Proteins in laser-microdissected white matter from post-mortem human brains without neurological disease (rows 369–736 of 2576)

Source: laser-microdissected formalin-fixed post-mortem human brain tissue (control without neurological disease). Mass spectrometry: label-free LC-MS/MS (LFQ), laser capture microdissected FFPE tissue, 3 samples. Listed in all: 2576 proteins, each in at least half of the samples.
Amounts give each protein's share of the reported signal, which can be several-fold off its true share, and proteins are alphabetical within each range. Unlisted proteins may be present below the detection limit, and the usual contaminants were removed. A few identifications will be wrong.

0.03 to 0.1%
ALAD; CARNS1; CCT7; CLU; CORO1A; EEF2; FMNL2; HAGH; HNRNPK; HPRT1; HSD17B8; IGHG1; NCDN; PDIA3; PRNP; RAN; TUFM.

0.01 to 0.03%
A2M; ACAT1; ACO1; ACOT7; ACOX3; ACP1; ACTN1; ACTN4; ACTR3; ADD2.
ADD3; AHCY; AHNAK; AK1; AKAP12; AKR7A2; ALDH4A1; ALDH5A1; AMER2; AMPH.
ANK2; ANXA2/ANXA2P2; AP1S1; AP2A1; AP2S1; APMAP; ARF4; ARF5; ARPC1A; ARPC3.
ARPC5L; ASPA; ATIC; ATL1; ATP2B2; ATP2B4; ATP5F1C; ATP5F1EP2/ATP5F1E; ATP5ME; ATP5PB.
ATP5PD; ATP6V1D; ATP6V1E1; ATP6V1G2; ATP6V1H; BDH2; BLVRB; BRK1; BSG; CA1.
CADM2; CADM3; CALR; CAMK2B; CAND1; CANX; CAP1; CAP2; CAPN1; CAPZA2.
CAPZB; CAT; CCT2; CCT5; CCT6A; CD59; CDK5; CHL1; CIT; CLTA.
CNRIP1; CNTN2; COL1A1; COL1A2; COMT; COTL1; CPNE6; CPPED1; CRYZ; CST3.
CUTA; CYB5R3; CYCS; CYFIP2; CYRIB; DCLK1; DCTN1; DCTN2; DCTN3; DDAH2.
DDB1; DDT/DDTL; DDX1; DLAT; DLD; DLST; DMTN; DNAJB2; DNM2; DNM3.
DSP; DUSP3; DYNC1LI1; DYNLL1; DYNLRB1/DYNLRB2; EEF1A2; EEF1G; EFHD1; EFHD2; EHD2.
EHD3; EIF4H; EIF5A/EIF5A2/EIF5AL1; ELOB; ENOPH1; EPB41L1; ERP44; ESD; ETFA; ETFB.
EZR; FABP3; FABP7; FASN; FGF1; FH; FHL1; FIS1; FKBP1A; FN3K.
GAN; GANAB; GAP43; GATD3; GDA; GET3; GLO1; GLOD4; GLS; GLUL.
GNG10; GNG2; GPR37L1; GPRC5B; GRB2; GSS; GSTM2; GUK1; H1-5; HADHA.
HADHB; HDAC11; HDHD2; HEBP1; HIP1; HMGB1/HMGB1P1; HMGN2/HMGN3; HNRNPC; HNRNPD; HNRNPR.
HNRNPU; HP; HP1BP3; HRAS; HSP90B1; HSPA5; IDH3A; IDH3B; IDH3G; IMMT.
JUP; KBTBD11; KPNB1; LAMP2; LAP3; LGI3; LHPP; LIN7C; LLGL1; LRRC47.
LSAMP; MACROH2A1; MAP4; MAP6D1; MAPRE2; MAPRE3; MARCKS; MARCKSL1; MAT2A; MECP2.
MLF2; MVP; MYADM; MYO5A; NAPB; NCKAP1; NDRG1; NDRG4; NDUFA13; NDUFB4.
NDUFC2/NDUFC2-KCTD14; NDUFS1; NDUFV1; NDUFV2; NEGR1; NNT; NONO; NPM1; NRCAM; NT5E.
NTM; NUMA1; NUTF2; OLA1; OPCML; ORM1; OXCT1; OXR1; P2RY12; PAFAH1B1.
PAICS; PALM; PC; PCBP1; PCBP2; PDCD6; PDHA1; PDHB; PDXK; PDXP.
PEPD; PFKL; PFN1; PGD; PGM1; PGM2L1; PGM3; PGRMC1; PHB1; PHB2.
PHYHIP; PHYHIPL; PIN1; PPA1; PPP1CB; PPP1R14A; PPP2CA/PPP2CB; PRKACB; PRKAR1A; PRKCB.
PRPS1; PRPSAP2; PRRT2; PSMA1; PSMA6; PSMB6; PTGES3; PTPA; PTPN11; PYGM.
QKI; RAB11B/RAB11A; RAB2A; RAB3A; RAB5B; RAB7A; RAP1GDS1; RAP2A; RDX; RIDA.
RPL12; RPL13; RPL18; RPL22; RPL27A; RPL3; RPL31; RPL32; RPL7; RPL8.
RPS11; RPS13; RPS16; RPS2; RPS20; RPS26/RPS26P11; RPS4X; RPSA; RSPH4A; RTN1.
RTN3; S100A9; SBDS; SDHA; SEPTIN10; SEPTIN3; SERPINA1; SERPINA3; SERPINB6; SFPQ.
SFXN1; SH3BGRL; SH3BGRL3; SH3GL2; SKP1; SLC25A11; SLC3A2; SNAP91; SNCA; SNCG.
SNX3; SOD2; SORD; SRSF2/SRSF8; SRSF3; SSBP1; STIP1; STOM; STXBP6; SUCLA2.
SUCLG1; SUGP2; SUGT1; SVIP; SYN2; SYNJ1; TBCB; TCP1; TFG; TMOD2.
TMSB10; TOLLIP; TOM1L2; TPM3; TPP1; TPT1; TRIM2; TTYH1; TUBA8; TXN.
TXNDC17; UBE2V1; UBR4; UGP2; UQCRC1; UQCRC2; USP5; VAMP2; VAPA; VPS35.
VTA1.